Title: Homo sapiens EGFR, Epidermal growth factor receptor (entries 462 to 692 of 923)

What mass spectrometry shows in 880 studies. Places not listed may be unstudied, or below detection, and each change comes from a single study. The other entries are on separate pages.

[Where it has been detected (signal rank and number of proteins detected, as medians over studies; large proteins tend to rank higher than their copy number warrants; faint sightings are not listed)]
VCaP cells	#4100 of 7100 (1 study)
liver metastasis	#4100 of 7000 (1 study)
choroid plexus organoids	#3900 of 6300 (1 study)
VL-17A cells	#3900 of 6100 (1 study)
iPSC-derived dopaminergic neurons	#4700 of 8800 (1 study)
medulloblastoma	#4700 of 7700 (2 studies, 4100 to 5200)
iPSC-derived neural cells	#5000 of 8300 (1 study)
SW1463 cells	#5200 of 8600 (1 study)
QBI-293 cells	#4800 of 7000 (1 study)
medulloblastoma tumor	#5300 of 8300 (1 study)
Flp-In T-REx 293 cells	#5300 of 8300 (1 study)
iPSC-derived macrophages	#5600 of 9100 (1 study)
embryoid bodies	#5800 of 9500 (1 study)
D283 Med cells	#5800 of 9600 (1 study)
KCNR cells	#5800 of 8700 (1 study)
T-REx-293 cells	#6000 of 8900 (1 study)

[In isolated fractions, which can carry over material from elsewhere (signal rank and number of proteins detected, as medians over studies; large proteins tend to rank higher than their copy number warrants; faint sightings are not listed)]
A431 cells, culture medium	#1 of 1100 (1 study)
HaCaT cells, cell surface	#2 of 1100 (1 study)
MIA PaCa-2 cells, cell surface	#8 of 1300 (1 study)
PANC-1 cells, cell surface	#9 of 1400 (1 study)
N/TERT keratinocytes, cell surface	#14 of 2800 (1 study)
HFFF-TERT fibroblasts, cell surface	#12 of 1900 (2 studies, 9 to 15)
pancreatic cancer cell lines, cell surface	#29 of 3600 (1 study)
pancreatic stellate cells, cell surface	#21 of 1800 (1 study)
MDA-MB-231 cells, cell surface	#9 of 310 (2 studies, 5 to 13)
PNT2 cells, membranes	#35 of 3000 (1 study)
SK-OV-3 cells, extracellular vesicles	#24 of 1200 (1 study)
A549 cells, early endosomes (Homo sapiens with Influenza A virus)	#66 of 7400 (1 study)
HF-TERT fibroblasts, cell surface (Homo sapiens with human cytomegalovirus)	#34 of 1700 (1 study)
OVCAR-8 cells, cell surface	#33 of 1300 (1 study)
PANC-1 cells, extracellular vesicles	#58 of 2500 (1 study)
A549 cells, late endosomes (Homo sapiens with Influenza A virus)	#110 of 7200 (1 study)
DiFi cells, extracellular nanoparticles	#46 of 1300 (1 study)
brain microvascular endothelial cells, extracellular vesicles	#69 of 1500 (1 study)
brain microvascular endothelial cells, extracellular vesicles (Homo sapiens with Escherichia coli)	#68 of 1200 (1 study)
trophectoderm stem cells, extracellular vesicles	#95 of 2300 (1 study)
SH-SY5Y cells, cell surface	#100 of 2300 (1 study)
PC-3 cells, extracellular vesicles	#63 of 830 (2 studies, 59 to 67)
DiFi cells, supermeres	#75 of 1100 (2 studies, 28 to 120)
ARPE-19 cells, early endosomes	#120 of 2600 (1 study)
glioma cells, extracellular vesicles	#75 of 980 (1 study)
BxPC-3 cells, extracellular vesicles (Homo sapiens with Rattus norvegicus)	#77 of 960 (1 study)
SW480 cells, extracellular vesicles	#110 of 1600 (2 studies, 100 to 110)
DOK cells, migrasomes	#140 of 2300 (1 study)
HepG2 cells, mitochondria	#130 of 1700 (1 study)
BxPC-3 cells, extracellular vesicles	#89 of 650 (1 study)
skin, amyloid fibril extract	#150 of 1900 (1 study)
MDA-MB-231 cells, extracellular vesicles	#160 of 1900 (5 studies, 71 to 360)
Caco-2 cells, membranes	#210 of 2600 (1 study)
placental mesenchymal stromal cells, extracellular vesicles	#120 of 880 (1 study)
fibroblasts, organelles	#340 of 6700 (1 study)
trophectoderm stem cells, cell surface	#130 of 1000 (1 study)
LAPC-4 cells, extracellular vesicles	#310 of 5600 (1 study)
fibroblasts, organelles (Homo sapiens with Murine respirovirus)	#340 of 6700 (1 study)
PC-3 cells, membranes	#290 of 4600 (1 study)
T128 cells, cell surface	#230 of 2800 (1 study)
SK-N-BE(2)-C cells, plasma membrane	#310 of 4900 (1 study)
BxPC-3 cells, culture medium	#220 of 2600 (1 study)
HaCaT cells, culture medium	#150 of 1200 (2 studies, 96 to 210)
ARPE-19 cells, extracellular vesicles	#190 of 1700 (1 study)
IMR-90 cells, insoluble fraction	#390 of 7300 (1 study)
HCT116 cells, membranes	#260 of 3100 (2 studies, 190 to 320)
placenta, extracellular matrix	#160 of 1100 (1 study)
H3255 cells, culture medium	#140 of 840 (1 study)
ARPE-19 cells, late endosomes	#240 of 2400 (1 study)
SH-SY5Y cells, plasma membrane	#330 of 4600 (1 study)
MRC-5 cells, membranes	#260 of 2800 (1 study)
NLF cells, plasma membrane	#340 of 4300 (1 study)
myoblasts, membranes	#280 of 3000 (1 study)
kidney organoids, cell surface	#98 of 350 (1 study)
HCT116 cells, extracellular vesicles	#230 of 1800 (1 study)
cardiac progenitor cells, extracellular vesicles	#190 of 1300 (1 study)
MIA PaCa-2 cells, culture medium	#240 of 1900 (2 studies, 190 to 290)
RL95-2 cells, extracellular vesicles	#220 of 1400 (1 study)
SH-SY5Y cells, mitochondria	#340 of 3000 (1 study)
colorectal cancer cell lines, culture medium	#400 of 4100 (1 study)
blood plasma, depleted of abundant proteins	#220 of 1200 (4 studies, 200 to 570)
SK-N-AS cells, plasma membrane	#430 of 4400 (1 study)
keratinocytes, integrin adhesion complexes	#250 of 1500 (1 study)
virions (Zaire ebolavirus with Homo sapiens)	#390 of 3300 (1 study)
MDA-MB-231 cells, perchloric acid-soluble fraction	#160 of 540 (1 study)
786-O cells, extracellular vesicles	#180 of 690 (1 study)
glioblastoma cells, mitochondria-associated membranes	#620 of 7500 (1 study)
MRC-5 cells, extracellular vesicles	#210 of 830 (1 study)
retinal pigment epithelium, mitochondria-enriched fraction	#470 of 4100 (1 study)
HEK293T cells, extracellular vesicles	#430 of 3400 (2 studies, 410 to 450)
HCC4011 cells, culture medium	#220 of 850 (1 study)
pancreatic cancer cell lines, culture medium	#410 of 2900 (2 studies, 140 to 670)
HT-29 cells, extracellular vesicles	#360 of 2300 (1 study)
blood serum, depleted of abundant proteins	#250 of 1100 (2 studies, 230 to 270)
IMR-90 cells, lysosomes	#280 of 1300 (1 study)
HUVEC, extracellular vesicles (Homo sapiens with Zika virus)	#200 of 660 (1 study)
iPSC-derived astrocytes, extracellular vesicles (Homo sapiens with JC polyomavirus)	#490 of 3600 (1 study)
adipocytes, extracellular vesicles	#250 of 920 (1 study)
HT-1197 cells, amyloid fraction	#320 of 1500 (1 study)
fibroblasts, nucleus	#690 of 6600 (1 study)
iPSC-derived astrocytes, extracellular vesicles	#520 of 3600 (1 study)
cancer-associated fibroblasts, culture medium	#560 of 4100 (1 study)
fibroblasts, nucleus (Homo sapiens with Murine respirovirus)	#710 of 6600 (1 study)
breast cancer bone metastatic cells, Dact1 condensates	#300 of 1100 (1 study)
IMR-5 cells, plasma membrane	#610 of 4500 (1 study)
MDA-MB-231 cells, culture medium	#500 of 3000 (1 study)
fibroblasts, culture medium	#350 of 1300 (1 study)
HCT116 cells, nucleus	#670 of 4700 (1 study)
fibroblasts, mitochondria	#510 of 2300 (1 study)
Caco-2 cells, extracellular vesicles	#440 of 1700 (1 study)
ascites, extracellular vesicles	#600 of 2900 (1 study)
keratinocytes, culture medium	#450 of 1600 (1 study)
COLO 205 cells, extracellular vesicles	#510 of 2100 (1 study)
PANC-1 cells, culture medium	#520 of 2000 (2 studies, 320 to 720)
lung cancer cell lines, culture medium	#760 of 4100 (1 study)
breast fibroblasts, extracellular vesicles	#520 of 1900 (1 study)
primary NK cells, extracellular vesicles	#500 of 1700 (1 study)
RPE1 cells, DNA-protein cross-links	#580 of 2200 (1 study)
HCT116 cells, mitochondria	#650 of 2700 (1 study)
MCF-12F cells, mitochondria	#570 of 2100 (1 study)
liver, microsomes	#780 of 3800 (1 study)
MDA-MB-231 cells, membranes	#830 of 4300 (1 study)
HBEC34-KT cells, culture medium	#910 of 5000 (1 study)
adipocytes, mitochondria	#580 of 2000 (1 study)
LoVo cells, extracellular vesicles	#580 of 2000 (1 study)
rhabdomyosarcoma cells, membranes	#770 of 3300 (1 study)
HEK293T cells, lysosomes	#690 of 2600 (1 study)
Expi293F cells, extracellular vesicles	#730 of 2900 (1 study)
vascular smooth muscle cells, extracellular vesicles	#850 of 3900 (1 study)
HT-29 cells, culture medium	#640 of 2200 (1 study)
MDA-MB-231 cells, nucleus	#950 of 4600 (1 study)
angular gyrus, sarkosyl-insoluble fraction	#1200 of 7500 (1 study)
HCT116 cells, cytoplasm	#790 of 2700 (1 study)
Huh7 cells, cytoplasm	#1100 of 5700 (1 study)
amniotic fluid, extracellular vesicles	#910 of 3400 (1 study)
16HBE14o- cells, microvesicles	#1000 of 3800 (1 study)
foreskin fibroblasts, cytoplasm	#1300 of 5900 (1 study)
HEK293T cells, REEP5-positive ER membrane vesicles	#1100 of 3700 (1 study)
spinal cord, synaptoneurosomes	#1400 of 5500 (1 study)
engineered vascular tissue, soluble extract	#1700 of 8100 (1 study)
16HBE14o- cells, microvesicles (Homo sapiens with Mycobacteroides abscessus)	#1300 of 4500 (1 study)
retina, RIPA buffer extract	#1400 of 4600 (1 study)
NBL-S cells, plasma membrane	#1400 of 4800 (1 study)
fibroblasts, cytosol (Homo sapiens with Murine respirovirus)	#1600 of 5900 (1 study)
engineered vascular tissue, ECM-enriched extract (guanidine)	#2000 of 7800 (1 study)

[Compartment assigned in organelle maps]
plasma membrane	U2OS cells, Flp-In 293 cells, MRC-5 cells, HFFF2 cells, fibroblasts, NCI-H322 cells, liver, HEK293 cells, SGBS adipocytes, SGBS preadipocytes, iNeurons, CFBE41o- cells, A549 cells

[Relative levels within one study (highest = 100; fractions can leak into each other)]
upper aerodigestive tract cancer cell lines 100, esophagus cancer cell lines 67, kidney cancer cell lines 61, biliary tract cancer cell lines 57, down to haematopoietic and lymphoid cancer cell lines 5
hCMEC/D3 cells plasma membrane 100, hCMEC/D3 cells crude membranes 58, HBMEC/ciB cells plasma membrane 11, HBMEC/ciB cells crude membranes 8
HCC70 cells 100, BT-549 cells 88, HCC1187 cells 69, HCC1937 cells 68, down to LCC2 cells 23
BT-20 cells 100, HCC1143 cells 29, SUM149PT cells 26, HCC38 cells 23, down to MCF7 cells 11
MDA-MB-468 cells 100, BT-549 cells 22, MDA-MB-231 cells 21, HCC1937 cells 16, down to HCC2157 cells 12
SQ20B cells 100, SCC61 cells 23, JSQ-3 cells 10
hepatocytes 100, hepatic stellate cells 64, liver sinusoidal endothelial cells 2, Kupffer cells 1
foreskin fibroblasts 100, induced pluripotent stem cells 16, embryoid bodies 13
HT-29 cells 100, RKO cells 32, induced pluripotent stem cells 22
foreskin fibroblasts 100, embryoid bodies 38, embryonic stem cells 32
foreskin fibroblasts 100, embryoid bodies 46, embryonic stem cells 23
BT-20 cells 100, HCC1937 cells 11, T47D cells 2, MDA-MB-415 cells 2, down to MCF7 cells 1
KYSE-270 cells 100, SU.86.86 cells 32, TT cells 2
foreskin fibroblasts 100
PNT2 cells membranes 100, Caco-2 cells membranes 33, SK-BR-3 cells membranes 7
fractions of trophectoderm stem cells: extracellular vesicles 100, whole 9, nanovesicles 7
CAL-33 cells 100, SK-N-AS cells 26, Jurkat cells 9, HEK293T cells 3
RPE1 cells 100, HCT116 cells 47, U2OS cells 8, HEK293T cells 8
HLF cells 100, Huh7 cells 75, Hep3B cells 74, HLE cells 64, down to HepG2 cells 1
A431 cells 100, BLM cells 5, LPS141 cells 4, NCI-H2030 cells 2, down to MCF7 cells 1
AsPC-1 cells 100, SW1990 cells 30, Panc 10.05 cells 26, PANC-1 cells 26, down to MIA PaCa-2 cells 11
A549 cells 100, GAMG cells 86, LNCaP cells 30, HepG2 cells 29, down to K562 cells 1
HLF cells 100, Huh7 cells 76, Hep3B cells 75, HLE cells 65, down to HepG2 cells 1
NCI-H1975 cells culture medium 100, NCI-H1437 cells culture medium 65, NCI-H23 cells culture medium 33
NLF cells 100, SH-SY5Y cells 48
JHOC-5 cells 100, SK-OV-3 cells 72, CaOV3 cells 69, A2780 cells 53, down to IGROV1 cells 19
fractions of neural stem cells: nucleus 100, whole 55, cytosol 43
fractions of DiFi cells: extracellular vesicles 100, heavy extracellular vesicles 49, non-vesicular fraction 9
fractions of HEK293T cells: REEP5-positive ER membrane vesicles 100, microsomes 55, whole 26
fractions of HEK293T cells: SEC61b-positive ER membrane vesicles 100, microsomes 66, whole 44

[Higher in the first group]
BRAF inhibitor-resistant vs sensitive A375 cells — human A375 melanoma cells — 3-fold (n=3)
dexamethasone (1 µM, 48 h) vs untreated — human A549 lung adenocarcinoma cells — 1.6-fold (n=4)
SARS-CoV-2 infection (24 h) vs mock — human A549-ACE2 cells — 2.2-fold (n=4)
osteogenic induction for 14 days vs growth medium (day 0), mock control cells — human ASC/TERT1 adipose-derived mesenchymal stem cells carrying an empty vector — 2.5-fold (n=3)
day 120 vs day 0 of differentiation — human cerebral organoids derived from stem cells — 2.1-fold (n=4)
FBL knockdown vs scrambled control, 48 h — cultured human cells — 1.8-fold (n=3)
FBL knockdown vs scrambled control, 96 h — cultured human cells — 2-fold (n=3)
3D bioreactor vs 2D plate culture, supermeres — conditioned medium of human DiFi colorectal cancer cells — 2.2-fold (n=3)
embryoid body differentiation vs undifferentiated stem cells — embryoid bodies differentiated from human HS980 embryonic stem cells vs human HS980 embryonic stem cells — 2-fold (n=3)
chloroquine vs untreated — human Hap1 cells — 2.2-fold (n=2)
ATP5F1B knockout vs wild type — human HEK293 cells — 1.5-fold (n=3)
TSPAN2 overexpression vs CD63 overexpression — extracellular vesicles from human HEK-293T cells — 1.8-fold (n=3)
PRMT6 knockout vs none, both in JMJD5 knockout cells — human HepG2 cells — 1.5-fold (n=3)
MG132 (from 2 h after infection) vs no MG132, in vaccinia virus infection at 12 h — human HFFF-TERT fibroblasts — 1.6-fold (n=3)
50 µM mitragynine (24 h) vs DMSO vehicle — human HT-29 colorectal adenocarcinoma cells — 1.7-fold (n=5)
PHLDA1 silencing vs control shRNA — human IMR-32 neuroblastoma cells stably transduced with shRNA lentivirus — 3.9-fold (n=5)
induced hepatocytes vs iPSCs, both control — induced hepatocytes differentiated from human iPSCs in culture vs human induced pluripotent stem cells — 7.1-fold (n=5)
day 10 vs day 0 of neuronal differentiation — H9 human embryonic stem cells differentiating into induced neurons by NGN2 induction — 1.7-fold (n=2)
day 12 vs day 0 of neuronal differentiation — H9 human embryonic stem cells differentiating into induced neurons by NGN2 induction — 2.7-fold (n=2)
day 7 of neuronal induction vs undifferentiated iPSCs — human iPSC-derived cells carrying doxycycline-inducible NGN2, cultured feeder-free — 3.7-fold (n=3)
day 14 of neuronal induction vs undifferentiated iPSCs — human iPSC-derived cells carrying doxycycline-inducible NGN2, cultured feeder-free — 4-fold (n=3)
aneurysm tissue without thrombus vs control aorta — infrarenal abdominal aorta tissue from human adults — 11-fold (n=5)
TNFα and IL-1β stimulation (14 days) vs unstimulated — small extracellular vesicles from the supernatant of human iPSC-derived astrocytes — 1.8-fold (n=5)
day 17 of differentiation vs day 0 — human induced pluripotent stem cells differentiated into keratinocytes in culture — 19-fold (n=5)
passage 0 vs day 17 of differentiation — human induced pluripotent stem cells differentiated into keratinocytes in culture — 1.9-fold (n=5)
day 11 of differentiation vs day 0 iPSCs — human Ff-I01 iPSCs differentiated into hepatocyte-like cells in 2D culture — 3.2-fold (n=3)
day 13 of differentiation vs day 0 iPSCs — human Ff-I01 iPSCs differentiated into hepatocyte-like cells in 2D culture — 12-fold (n=3)
day 17 of differentiation vs day 0 iPSCs — human Ff-I01 iPSCs differentiated into hepatocyte-like cells in 2D culture — 33-fold (n=2)
day 21 of differentiation vs day 0 iPSCs — human Ff-I01 iPSCs differentiated into hepatocyte-like cells in 2D culture — 27-fold (n=3)
chronic BRAF-inhibitor resistant vs parental, both DMSO-treated — human K029A melanoma cells — 6.2-fold (n=3)
CL1-5 cell line vs CL1-0 cell line — membrane proteins from human lung adenocarcinoma cell lines — 17-fold (n=3)
squamous cell carcinoma vs adenocarcinoma — early-stage non-small cell lung cancer tumours — 1.5-fold (n=32)
day 59 duct-like organoids vs day 13 pancreatic progenitors — pancreatic cells differentiated in vitro from human embryonic stem cell line HUES8 — 1.5-fold (n=3)
long-term zinc treatment vs untreated — human PC-3 prostate cancer cells — 2.1-fold (n=3)
day 3 vs day 0 of neuronal induction, 2D culture — human ReNcell neural stem cells differentiated into neurons — 2.5-fold (n=2)
day 8 vs day 0 of neuronal induction, 2D culture — human ReNcell neural stem cells differentiated into neurons — 6.6-fold (n=2)
day 18 vs day 0 of neuronal induction, 2D culture — human ReNcell neural stem cells differentiated into neurons — 5.9-fold (n=2)
day 3 vs day 0 of neuronal induction, 3D culture — human ReNcell neural stem cells differentiated into neurons — 5.1-fold (n=2); this study has 2 more such comparisons
vemurafenib-resistant vs vemurafenib-sensitive parental cells — human RKO colon carcinoma cells — 1.5-fold (n=7)
heterozygous USP7 knockout vs wild type, differentiated — human SH-SY5Y neuroblastoma cells — 1.5-fold (n=3)
2 days after wounding vs 1 day after wounding — full-thickness skin biopsies from leg wounds of healthy older adults — 1.5-fold (n=14)
day 120 vs day 90 — intact dorsal forebrain-enriched telencephalic organoids grown from human H9 embryonic stem cells — 2.5-fold (n=3)
semantic dementia vs non-demented controls — laser-microdissected grey matter of temporal cortex from human post-mortem brain — 2.3-fold (n=22)
2% DMSO vs N2B27 medium without DMSO — human naive pluripotent stem cells differentiated in 2D culture toward trophectoderm — 2.7-fold
recipients 1 year after transplantation vs donors before transplantation — urine of people in living kidney transplantation — 1.9-fold (n=4)
1 nM R1881 for 14 h vs DMSO — human VCaP prostate cancer cells after 2 days in hormone-deprived medium — 1.9-fold (n=3)
1 nM R1881 for 28 h vs DMSO — human VCaP prostate cancer cells after 2 days in hormone-deprived medium — 2.4-fold (n=3)
GRASP55 knockout vs wild type — secreted proteins in culture medium of human WI-26 fibroblasts — 1.5-fold (n=4)

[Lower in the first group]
long-term zinc treatment vs untreated — human 22Rv1 prostate cancer cells — 9.1-fold (n=3)
22Rv1 prostate cancer cells vs benign RWPE-1 cells, both in MEM — human 22Rv1 prostate cancer cells vs human RWPE-1 benign prostate epithelial cells — 6.6-fold (n=3)
thalidomide-degrader-resistant vs parental — human A1847 ovarian cancer cells — 1.8-fold (n=4)
actinomycin D + nutlin-3a vs untreated — human A549 lung carcinoma cells (lysate) — 1.8-fold (n=3)
NS1 G184R vs NS1 G184 virus (F103/M106 background) — human A549 cells — 1.6-fold (n=6)
adrenocortical tumour vs normal adrenal tissue — adrenal gland tissue from children — 1.5-fold (n=32)
nsp15 H235A EndoU mutant vs wild-type SARS-CoV-2 (72 h) — human stem cell-derived lung alveolar type II epithelial cells — 1.5-fold (n=3)
triple-negative breast tumor vs matched adjacent non-tumor tissue — surgically resected breast tissue from patients with triple-negative breast cancer — 4.3-fold (n=9)
SARS-CoV-2 infection vs mock, both vehicle-treated — primary normal human bronchial epithelial cells (NHBE) grown in culture — 1.6-fold (n=6)
colon tumour vs non-tumour mucosa — extracellular vesicles isolated from the interstitium of human colon tissue — 1.6-fold (n=10)
inflamed Crohn's disease vs non-IBD control — colon mucosa from surgical resections of humans — 1.6-fold (n=8)